## XP_023487015.1 (myosin-9) in Equus caballus

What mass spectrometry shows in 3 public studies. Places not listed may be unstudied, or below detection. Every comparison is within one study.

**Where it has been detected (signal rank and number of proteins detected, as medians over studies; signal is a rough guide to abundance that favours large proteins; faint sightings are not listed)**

- gluteal muscle  no. 200 of 310 (1 study)
- conceptus  no. 430 of 730 (1 study)

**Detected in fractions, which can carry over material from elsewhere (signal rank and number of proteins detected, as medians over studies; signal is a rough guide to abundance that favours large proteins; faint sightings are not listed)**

- uterine fluid, extracellular vesicles  no. 25 of 950 (1 study)